Cavia porcellus TNS3, Uncharacterized protein

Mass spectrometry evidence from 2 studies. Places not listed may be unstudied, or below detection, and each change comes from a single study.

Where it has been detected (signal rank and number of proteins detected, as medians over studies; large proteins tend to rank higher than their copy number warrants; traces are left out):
* choroid [#790 of 6700 (1 study)]
* sclera [#800 of 6100 (1 study)]
* retina [#2500 of 6600 (1 study)]

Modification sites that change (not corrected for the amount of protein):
* S866 phosphorylation (XP_005001971.2): aortic constriction plus isoproterenol heart failure vs sham control, in left ventricle free wall of guinea pig hearts: 1.3x lower (n=4)
* S870 phosphorylation (XP_005001971.2): aortic constriction plus isoproterenol heart failure vs sham control, in left ventricle free wall of guinea pig hearts: 1.4x lower (n=4)